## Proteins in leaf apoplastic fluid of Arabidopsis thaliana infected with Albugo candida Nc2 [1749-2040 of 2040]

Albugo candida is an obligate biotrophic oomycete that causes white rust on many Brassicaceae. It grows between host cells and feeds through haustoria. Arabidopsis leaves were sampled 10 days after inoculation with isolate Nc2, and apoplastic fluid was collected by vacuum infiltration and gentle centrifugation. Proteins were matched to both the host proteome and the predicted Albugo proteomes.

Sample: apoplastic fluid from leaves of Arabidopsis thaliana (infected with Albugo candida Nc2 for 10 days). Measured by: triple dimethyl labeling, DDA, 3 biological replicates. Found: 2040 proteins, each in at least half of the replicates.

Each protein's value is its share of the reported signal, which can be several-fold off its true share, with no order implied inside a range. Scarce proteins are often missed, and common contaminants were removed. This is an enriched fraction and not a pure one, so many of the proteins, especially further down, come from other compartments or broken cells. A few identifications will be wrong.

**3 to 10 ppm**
gene,description,matched species
AGT2,"Alanine--glyoxylate aminotransferase 2 homolog 1, mitochondrial",Arabidopsis thaliana
AlNc14C41G3518,conserved,Albugo candida
APX6,Putative L-ascorbate peroxidase 6,Arabidopsis thaliana
At1g73230,Nascent polypeptide-associated complex subunit beta,Arabidopsis thaliana
At2g25280,AmmeMemoRadiSam system protein B,Arabidopsis thaliana
At2g26230,Uricase,Arabidopsis thaliana
At2g26730,Probable inactive receptor kinase At2g26730,Arabidopsis thaliana
At3g52990,Pyruvate kinase,Arabidopsis thaliana
At3g60810,DUF1499 family protein,Arabidopsis thaliana
At4g13780,"Methionine--tRNA ligase, cytoplasmic",Arabidopsis thaliana
At4g28400,Probable protein phosphatase 2C 58,Arabidopsis thaliana
At5g19110,Eukaryotic aspartyl protease family protein,Arabidopsis thaliana
At5g27470,"Serine--tRNA ligase, cytoplasmic",Arabidopsis thaliana
BGAL17,Beta-galactosidase 17,Arabidopsis thaliana
CCI40406.1,unnamed protein product,Albugo candida
CCI44586.1,unnamed protein product,Albugo candida
CCI44919.1,unnamed protein product,Albugo candida
CCI45936.1,unnamed protein product,Albugo candida
CCI47906.1,unnamed protein product,Albugo candida
CLPB3,"Chaperone protein ClpB3, chloroplastic",Arabidopsis thaliana
CSY4,"Citrate synthase 4, mitochondrial",Arabidopsis thaliana
CXE8,Probable carboxylesterase 8,Arabidopsis thaliana
CYS3,Cysteine proteinase inhibitor 3,Arabidopsis thaliana
DSK2B,Ubiquitin domain-containing protein DSK2b,Arabidopsis thaliana
F-ATMBP,Myrosinase-binding protein 2,Arabidopsis thaliana
FER3,"Ferritin-3, chloroplastic",Arabidopsis thaliana
FSD3,"Superoxide dismutase [Fe] 3, chloroplastic",Arabidopsis thaliana
GATA,"Glutamyl-tRNA(Gln) amidotransferase subunit A, chloroplastic/mitochondrial",Arabidopsis thaliana
HISN6B/HISN6A,"Histidinol-phosphate aminotransferase 2, chloroplastic",Arabidopsis thaliana
IGMT4/IGMT2/IGMT3/…,Indole glucosinolate O-methyltransferase 4,Arabidopsis thaliana
LAMP1,Probable glutamate carboxypeptidase LAMP1,Arabidopsis thaliana
MES9,Methylesterase 9,Arabidopsis thaliana
MMT1,Methionine S-methyltransferase,Arabidopsis thaliana
NPSN13/NPSN12,Novel plant SNARE 13,Arabidopsis thaliana
OVA7,"Serine--tRNA ligase, chloroplastic/mitochondrial",Arabidopsis thaliana
PAP29,Probable inactive purple acid phosphatase 29,Arabidopsis thaliana
PDH-E1 BETA,"Pyruvate dehydrogenase E1 component subunit beta-2, chloroplastic",Arabidopsis thaliana
PFD5,Prefoldin subunit 5,Arabidopsis thaliana
PMR5,Protein PMR5,Arabidopsis thaliana
PPA4/PPA3,Soluble inorganic pyrophosphatase 4,Arabidopsis thaliana
RBP47B',Polyadenylate-binding protein RBP47B',Arabidopsis thaliana
RPL13AA,Large ribosomal subunit protein uL13z,Arabidopsis thaliana
RPL36AA,Large ribosomal subunit protein eL42z/eL42y,Arabidopsis thaliana
RPN12A,26S proteasome non-ATPase regulatory subunit 8 homolog A,Arabidopsis thaliana
RPN5A/RPN5B,26S proteasome non-ATPase regulatory subunit 12 homolog A,Arabidopsis thaliana
RPS25E/RPS25A,Small ribosomal subunit protein eS25w,Arabidopsis thaliana
RPS7C,Small ribosomal subunit protein eS7x,Arabidopsis thaliana
RPT6A/RPT6B,26S proteasome regulatory subunit 8 homolog A,Arabidopsis thaliana
SMD3B/SMD3A/At1g20600,Small nuclear ribonucleoprotein SmD3b,Arabidopsis thaliana
SYT5,Synaptotagmin-5,Arabidopsis thaliana
THF1,"Protein THYLAKOID FORMATION 1, chloroplastic",Arabidopsis thaliana
UGT74B1,UDP-glycosyltransferase 74B1,Arabidopsis thaliana
UGT89C1,Flavonol 7-O-rhamnosyltransferase,Arabidopsis thaliana
VDAC1,Mitochondrial outer membrane protein porin 1,Arabidopsis thaliana
VHA-H,V-type proton ATPase subunit H,Arabidopsis thaliana

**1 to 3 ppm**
symbol,protein name,organism
ACA4,"Calcium-transporting ATPase 4, plasma membrane-type",Arabidopsis thaliana
ACA8,"Calcium-transporting ATPase 8, plasma membrane-type",Arabidopsis thaliana
ACLA-3,ATP-citrate synthase alpha chain protein 3,Arabidopsis thaliana
ACO4,1-aminocyclopropane-1-carboxylate oxidase 4,Arabidopsis thaliana
ACX1.2,Putative peroxisomal acyl-coenzyme A oxidase 1.2,Arabidopsis thaliana
AGD12,ADP-ribosylation factor GTPase-activating protein AGD12,Arabidopsis thaliana
AGO1,Protein argonaute 1,Arabidopsis thaliana
AIM1,Peroxisomal fatty acid beta-oxidation multifunctional protein AIM1,Arabidopsis thaliana
AlNc14C128G6882,methionin,Albugo candida
AlNc14C270G9946,conserved hy,Albugo candida
AlNc14C64G4563,NADH dehydr,Albugo candida
APX3/APX5,L-ascorbate peroxidase 3,Arabidopsis thaliana
At1g06900,Nardilysin-like,Arabidopsis thaliana
At1g14810,Aspartate-semialdehyde dehydrogenase,Arabidopsis thaliana
At1g20880,RNA-binding (RRM/RBD/RNP motifs) family protein,Arabidopsis thaliana
At1g21630,Calcium-binding EF hand family protein,Arabidopsis thaliana
At1g22280,Probable protein phosphatase 2C 9,Arabidopsis thaliana
At1g53430/At1g53440,Probable LRR receptor-like serine/threonine-protein kinase At1g53430,Arabidopsis thaliana
At1g54780,"UPF0603 protein At1g54780, chloroplastic",Arabidopsis thaliana
At1g55090,Glutamine-dependent NAD(+) synthetase,Arabidopsis thaliana
At1g60070,AP-1 complex subunit gamma-2,Arabidopsis thaliana
At1g60420,Probable nucleoredoxin 1,Arabidopsis thaliana
At1g66250,"Glucan endo-1,3-beta-glucosidase 2",Arabidopsis thaliana
At1g74320,Probable choline kinase 2,Arabidopsis thaliana
At2g04039,DUF2996 family protein,Arabidopsis thaliana
At2g21870,"Probable ATP synthase 24 kDa subunit, mitochondrial",Arabidopsis thaliana
At2g29290/At2g29370,Tropinone reductase homolog At2g29290,Arabidopsis thaliana
At2g29310,Tropinone reductase homolog At2g29310,Arabidopsis thaliana
At2g37690,AIR carboxylase,Arabidopsis thaliana
At2g42690,Phospholipase A1-IIdelta,Arabidopsis thaliana
At2g43610,Endochitinase At2g43610,Arabidopsis thaliana
At2g44310,Calcium-binding EF-hand family protein,Arabidopsis thaliana
At2g45990,AT2G45990 protein,Arabidopsis thaliana
At3g02420,AT3g02420/F16B3_5,Arabidopsis thaliana
At3g16190,Probable inactive nicotinamidase At3g16190,Arabidopsis thaliana
At3g17770,At3g17770,Arabidopsis thaliana
At3g18860,AT3g18860/MCB22_3,Arabidopsis thaliana
At3g19990,At3g19990,Arabidopsis thaliana
At3g28760,3-dehydroquinate synthase,Arabidopsis thaliana
At3g50560,AT3g50560/T20E23_160,Arabidopsis thaliana
At3g53970,Probable proteasome inhibitor,Arabidopsis thaliana
At3g53990,Adenine nucleotide alpha hydrolases-like superfamily protein,Arabidopsis thaliana
At3g55140,Pectate lyase,Arabidopsis thaliana
At4g01897,At4g01897,Arabidopsis thaliana
At4g03200,Catalytics,Arabidopsis thaliana
At4g29670,"Thioredoxin-like 2-2, chloroplastic",Arabidopsis thaliana
At4g30310,FGGY family of carbohydrate kinase,Arabidopsis thaliana
At4g34215,Probable carbohydrate esterase At4g34215,Arabidopsis thaliana
At5g08100,Isoaspartyl peptidase/L-asparaginase 1,Arabidopsis thaliana
At5g09620,Octicosapeptide/Phox/Bem1p family protein,Arabidopsis thaliana
At5g13450,"ATP synthase subunit O, mitochondrial",Arabidopsis thaliana
At5g19100,Eukaryotic aspartyl protease family protein,Arabidopsis thaliana
At5g19150,ATP-dependent (S)-NAD(P)H-hydrate dehydratase,Arabidopsis thaliana
At5g21060,Homoserine dehydrogenase,Arabidopsis thaliana
At5g35170,"Adenylate kinase 5, chloroplastic",Arabidopsis thaliana
At5g44410,Berberine bridge enzyme-like 27,Arabidopsis thaliana
ATOZI1,AT0ZI1 protein,Arabidopsis thaliana
BAM3,"Beta-amylase 3, chloroplastic",Arabidopsis thaliana
CCA26674,,Albugo candida
CCI41049.1,unnamed protein product,Albugo candida
CCI41210.1,unnamed protein product,Albugo candida
CCI42569.1,unnamed protein product,Albugo candida
CCI42591.1,unnamed protein product,Albugo candida
CCI42760.1,unnamed protein product,Albugo candida
CCI43253.1,unnamed protein product,Albugo candida
CCI44733.1,unnamed protein product,Albugo candida
CCI44788.1,unnamed protein product,Albugo candida
CCI44926.1,unnamed protein product,Albugo candida
CCI46268.1,unnamed protein product,Albugo candida
CCI46577.1,unnamed protein product,Albugo candida
CCI50126.1,unnamed protein product,Albugo candida
CCI50798.1,unnamed protein product,Albugo candida
CCT2,T-complex protein 1 subunit beta,Arabidopsis thaliana
CHI3,Probable chalcone--flavanone isomerase 3,Arabidopsis thaliana
CLPP2,"ATP-dependent Clp protease proteolytic subunit 2, mitochondrial",Arabidopsis thaliana
CLPP5,"ATP-dependent Clp protease proteolytic subunit 5, chloroplastic",Arabidopsis thaliana
CLPR2,"ATP-dependent Clp protease proteolytic subunit-related protein 2, chloroplastic",Arabidopsis thaliana
CLPR4,"ATP-dependent Clp protease proteolytic subunit-related protein 4, chloroplastic",Arabidopsis thaliana
CNX1,Molybdopterin biosynthesis protein CNX1,Arabidopsis thaliana
CYP18-2,Peptidyl-prolyl cis-trans isomerase CYP18-2,Arabidopsis thaliana
CYSD1,Bifunctional L-3-cyanoalanine synthase/cysteine synthase D1,Arabidopsis thaliana
D14,Strigolactone esterase D14,Arabidopsis thaliana
DABB1,Stress-response A/B barrel domain-containing protein DABB1,Arabidopsis thaliana
DDB1A/DDB1B,DNA damage-binding protein 1a,Arabidopsis thaliana
DHAR2,Glutathione S-transferase DHAR2,Arabidopsis thaliana
DHDPS1,"4-hydroxy-tetrahydrodipicolinate synthase 1, chloroplastic",Arabidopsis thaliana
DIR21,Dirigent protein 21,Arabidopsis thaliana
ELI5,Phenylacetaldehyde synthase,Arabidopsis thaliana
EPSIN2/EPSIN3,Clathrin interactor EPSIN 2,Arabidopsis thaliana
F14L17.20,F14L17.20 protein,Arabidopsis thaliana
F1N13_10,"Endo-1,3(4)-beta-glucanase",Arabidopsis thaliana
F20D22.6,Protein-synthesizing GTPase,Arabidopsis thaliana
F4P13.13,Glucose-6-phosphate 1-epimerase,Arabidopsis thaliana
FLA17,Fasciclin-like arabinogalactan protein 17,Arabidopsis thaliana
FOLB1,Dihydroneopterin aldolase 1,Arabidopsis thaliana
FSD2,"Superoxide dismutase [Fe] 2, chloroplastic",Arabidopsis thaliana
GAD4/GAD3,Glutamate decarboxylase 4,Arabidopsis thaliana
GATC,"Glutamyl-tRNA(Gln) amidotransferase subunit C, chloroplastic/mitochondrial",Arabidopsis thaliana
GEK1,D-aminoacyl-tRNA deacylase,Arabidopsis thaliana
GGPPS1,"Heterodimeric geranylgeranyl pyrophosphate synthase large subunit 1, chloroplastic",Arabidopsis thaliana
GRXC5,"Glutaredoxin-C5, chloroplastic",Arabidopsis thaliana
GSTU13,Glutathione S-transferase U13,Arabidopsis thaliana
GSTU16,Glutathione S-transferase U16,Arabidopsis thaliana
GWD3,"Phosphoglucan, water dikinase, chloroplastic",Arabidopsis thaliana
HCF136,"Photosystem II stability/assembly factor HCF136, chloroplastic",Arabidopsis thaliana
HISN3,"1-(5-phosphoribosyl)-5-[(5-phosphoribosylamino)methylideneamino] imidazole-4-carboxamide isomerase HISN3, chloroplastic",Arabidopsis thaliana
HISN7,"Bifunctional phosphatase IMPL2, chloroplastic",Arabidopsis thaliana
HMGB3/HMGB2,High mobility group B protein 3,Arabidopsis thaliana
HO1,"Heme oxygenase 1, chloroplastic",Arabidopsis thaliana
HSP90-7,Endoplasmin homolog,Arabidopsis thaliana
ICDH,Peroxisomal isocitrate dehydrogenase [NADP],Arabidopsis thaliana
LHCB3,"Chlorophyll a-b binding protein 3, chloroplastic",Arabidopsis thaliana
MCD7.8,Pyruvate kinase,Arabidopsis thaliana
MDB19.14,Alpha glucosidase-like protein,Arabidopsis thaliana
MSI4/MSI5,WD-40 repeat-containing protein MSI4,Arabidopsis thaliana
MVP1,Inactive GDSL esterase/lipase-like protein 25,Arabidopsis thaliana
NCL,Sodium/calcium exchanger NCL,Arabidopsis thaliana
NIC1,Nicotinamidase 1,Arabidopsis thaliana
NSH3,Nucleoside hydrolase 3,Arabidopsis thaliana
PAF2,Proteasome subunit alpha type-1-B,Arabidopsis thaliana
PAP9,Probable inactive purple acid phosphatase 9,Arabidopsis thaliana
PCS1,Glutathione gamma-glutamylcysteinyltransferase 1,Arabidopsis thaliana
PDIL1-3,Protein disulfide isomerase-like 1-3,Arabidopsis thaliana
PER19,Peroxidase 19,Arabidopsis thaliana
PFK5,"ATP-dependent 6-phosphofructokinase 5, chloroplastic",Arabidopsis thaliana
PHOT2,Phototropin-2,Arabidopsis thaliana
PIP1-3,Aquaporin PIP1-3,Arabidopsis thaliana
PKP2,Plastidial pyruvate kinase 2,Arabidopsis thaliana
PLDDELTA,Phospholipase D delta,Arabidopsis thaliana
PPOX2,Pyridoxine/pyridoxamine 5'-phosphate oxidase 2,Arabidopsis thaliana
PRXIIF,"Peroxiredoxin-2F, mitochondrial",Arabidopsis thaliana
psaA,Photosystem I P700 chlorophyll a apoprotein A1,Arabidopsis thaliana
PSBS,"Photosystem II 22 kDa protein, chloroplastic",Arabidopsis thaliana
PURA1,Transcription factor Pur-alpha 1,Arabidopsis thaliana
PYD1,"Dihydropyrimidine dehydrogenase (NADP(+)), chloroplastic",Arabidopsis thaliana
PYRE-F,Uridine 5'-monophosphate synthase,Arabidopsis thaliana
RAF1.1,"Rubisco accumulation factor 1.1, chloroplastic",Arabidopsis thaliana
RANBP1A,Ran-binding protein 1 homolog a,Arabidopsis thaliana
RFS5,Probable galactinol--sucrose galactosyltransferase 5,Arabidopsis thaliana
RGLG4,E3 ubiquitin-protein ligase RGLG4,Arabidopsis thaliana
RH56/RH15,DEAD-box ATP-dependent RNA helicase 56,Arabidopsis thaliana
RPL12A/RPL12B/RPL12C,Large ribosomal subunit protein uL11z,Arabidopsis thaliana
RPL13D,Large ribosomal subunit protein eL13x,Arabidopsis thaliana
RPL18B,Large ribosomal subunit protein eL18y,Arabidopsis thaliana
RPL21,Large ribosomal subunit protein bL21c,Arabidopsis thaliana
RPL22B,Large ribosomal subunit protein eL22z,Arabidopsis thaliana
RPL35AA/RPL35AC/RPL35AB/…,Large ribosomal subunit protein eL33w,Arabidopsis thaliana
RPL38A,Large ribosomal subunit protein eL38z/eL38y,Arabidopsis thaliana
RPL7C/RPL7D,Large ribosomal subunit protein uL30x,Arabidopsis thaliana
RPN2A,26S proteasome non-ATPase regulatory subunit 1 homolog A,Arabidopsis thaliana
RPN6,26S proteasome non-ATPase regulatory subunit 11 homolog,Arabidopsis thaliana
RPP0B/RPP0A/RPP0C,Large ribosomal subunit protein uL10y,Arabidopsis thaliana
RPS15AA/RPS15AC,Small ribosomal subunit protein uS8z/uS8w,Arabidopsis thaliana
RPS19A,Small ribosomal subunit protein eS19z,Arabidopsis thaliana
rps5,Small ribosomal subunit protein uS5c,Arabidopsis thaliana
RPS9,Small ribosomal subunit protein uS9c,Arabidopsis thaliana
RPT1A,26S proteasome regulatory subunit 7 homolog A,Arabidopsis thaliana
S-ACP-DES5/S-ACP-DES1,"Stearoyl-[acyl-carrier-protein] 9-desaturase 5, chloroplastic",Arabidopsis thaliana
SAR1B/SAR1A,Small COPII coat GTPase SAR1B,Arabidopsis thaliana
SBE2.1,"1,4-alpha-glucan-branching enzyme 2-1, chloroplastic/amyloplastic",Arabidopsis thaliana
SBT4.14,Subtilisin-like protease SBT4.14,Arabidopsis thaliana
SCPL10,Serine carboxypeptidase-like 10,Arabidopsis thaliana
SHM3,"Serine hydroxymethyltransferase 3, chloroplastic",Arabidopsis thaliana
SS1,"Starch synthase 1, chloroplastic/amyloplastic",Arabidopsis thaliana
STR1,"Thiosulfate/3-mercaptopyruvate sulfurtransferase 1, mitochondrial",Arabidopsis thaliana
STR16,"Thiosulfate sulfurtransferase 16, chloroplastic",Arabidopsis thaliana
SUR1,S-alkyl-thiohydroximate lyase SUR1,Arabidopsis thaliana
SYNC1,"Asparagine--tRNA ligase, cytoplasmic 1",Arabidopsis thaliana
SYNO,"Asparagine--tRNA ligase, chloroplastic/mitochondrial",Arabidopsis thaliana
SYP121,Syntaxin-121,Arabidopsis thaliana
SYP22/SYP23,Syntaxin-22,Arabidopsis thaliana
T28K15.4,Transaldolase,Arabidopsis thaliana
T30F21.21,F3F9.4,Arabidopsis thaliana
T8P19.230,HXXXD-type acyl-transferase family protein,Arabidopsis thaliana
TIF3D1,Eukaryotic translation initiation factor 3 subunit D,Arabidopsis thaliana
TIF4A-2,Eukaryotic initiation factor 4A-2,Arabidopsis thaliana
TPK1/TPK2,Thiamine pyrophosphokinase 1,Arabidopsis thaliana
TUBA3/TUBA5,Tubulin alpha-3 chain,Arabidopsis thaliana
TUBB5,Tubulin beta-5 chain,Arabidopsis thaliana
TUFA,"Elongation factor Tu, chloroplastic",Arabidopsis thaliana
UAH,Ureidoglycolate hydrolase,Arabidopsis thaliana
UGD3/UGD4,UDP-glucose 6-dehydrogenase 3,Arabidopsis thaliana
UGT74F2/UGT74F1,UDP-glycosyltransferase 74F2,Arabidopsis thaliana
UGT78D2/UGT78D1,Flavonol 3-O-glucosyltransferase,Arabidopsis thaliana
UP3,Stress-response A/B barrel domain-containing protein UP3,Arabidopsis thaliana
VCS,Enhancer of mRNA-decapping protein 4,Arabidopsis thaliana
VPS26A/VPS26B,Vacuolar protein sorting-associated protein 26A,Arabidopsis thaliana
WAK2/WAK1/WAK4/…,Wall-associated receptor kinase 2,Arabidopsis thaliana
WDL4,Protein WVD2-like 4,Arabidopsis thaliana

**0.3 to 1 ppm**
gene name,description,organism
AHA2,"ATPase 2, plasma membrane-type",Arabidopsis thaliana
AKHSDH1,"Bifunctional aspartokinase/homoserine dehydrogenase 1, chloroplastic",Arabidopsis thaliana
ALPHA-ADR/ALPHAC-AD,AP-2 complex subunit alpha-1,Arabidopsis thaliana
At1g09980,Putative serine esterase family protein,Arabidopsis thaliana
At1g27030,2-oxoadipate dioxygenase/decarboxylase,Arabidopsis thaliana
At1g28350/At2g33840,"Tyrosine--tRNA ligase 2, cytoplasmic",Arabidopsis thaliana
At1g75280,Isoflavone reductase homolog P3,Arabidopsis thaliana
At2g35450,Catalytic/ hydrolase,Arabidopsis thaliana
At4g09040,RNA-binding (RRM/RBD/RNP motifs) family protein,Arabidopsis thaliana
At4g13720,Inosine triphosphate pyrophosphatase,Arabidopsis thaliana
At4g16060,Uncharacterized protein,Arabidopsis thaliana
At4g17100,Poly(U)-specific endoribonuclease-B protein,Arabidopsis thaliana
At4g21105,Cytochrome-c oxidase/ electron carrier,Arabidopsis thaliana
At4g28706,At4g29227,Arabidopsis thaliana
At4g33760,"Aspartate--tRNA ligase, chloroplastic/mitochondrial",Arabidopsis thaliana
At4g36440,G-protein coupled receptor,Arabidopsis thaliana
At5g13030,Selenoprotein O,Arabidopsis thaliana
At5g47190/At4g17560,Large ribosomal subunit protein bL19cy,Arabidopsis thaliana
CAD4,Cinnamyl alcohol dehydrogenase 4,Arabidopsis thaliana
CCD1,"Carotenoid 9,10(9',10')-cleavage dioxygenase 1",Arabidopsis thaliana
CCI50713.1,unnamed protein product,Albugo candida
DAPB3,"Dihydrodipicolinate reductase-like protein CRR1, chloroplastic",Arabidopsis thaliana
F11C1_110,Anthranilate N-hydroxycinnamoyl/benzoyltransferase-like protein,Arabidopsis thaliana
F7F23.11,GrpE protein homolog,Arabidopsis thaliana
GLCNAC1PUT2/GLCNAC1PUT1,UDP-N-acetylglucosamine diphosphorylase 2,Arabidopsis thaliana
GLL22,GDSL esterase/lipase 22,Arabidopsis thaliana
IBI1,"Aspartate--tRNA ligase 2, cytoplasmic",Arabidopsis thaliana
IRK,Probable LRR receptor-like serine/threonine-protein kinase IRK,Arabidopsis thaliana
ISPG,"4-hydroxy-3-methylbut-2-en-1-yl diphosphate synthase (ferredoxin), chloroplastic",Arabidopsis thaliana
LECRK43,L-type lectin-domain containing receptor kinase IV.3,Arabidopsis thaliana
LIP2,Triacylglycerol lipase 2,Arabidopsis thaliana
MIK2,MDIS1-interacting receptor like kinase 2,Arabidopsis thaliana
NFS2,"Cysteine desulfurase 1, chloroplastic",Arabidopsis thaliana
NHX1/NHX2,Sodium/hydrogen exchanger 1,Arabidopsis thaliana
NTF2,Nuclear transport factor 2,Arabidopsis thaliana
PAP8,Purple acid phosphatase 8,Arabidopsis thaliana
PFP-ALPHA1/PFP-ALPHA2,Pyrophosphate--fructose 6-phosphate 1-phosphotransferase subunit alpha 1,Arabidopsis thaliana
PSB27-1,"Photosystem II repair protein PSB27-H1, chloroplastic",Arabidopsis thaliana
psbF,Cytochrome b559 subunit beta,Arabidopsis thaliana
QCR7-1,"Cytochrome b-c1 complex subunit 7-1, mitochondrial",Arabidopsis thaliana
RABB1C,Ras-related protein RABB1c,Arabidopsis thaliana
RPS11C,Small ribosomal subunit protein uS17x,Arabidopsis thaliana
RPS2B/RPS2A,Small ribosomal subunit protein uS5y/uS5u/uS5v,Arabidopsis thaliana
SBT2.6,Subtilisin-like protease SBT2.6,Arabidopsis thaliana
SCPL27,Serine carboxypeptidase-like 27,Arabidopsis thaliana
SEC31B,Protein transport protein SEC31 homolog B,Arabidopsis thaliana
T19K24.16,At5g44730,Arabidopsis thaliana

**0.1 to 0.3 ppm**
gene,protein
PHOT1,Phototropin-1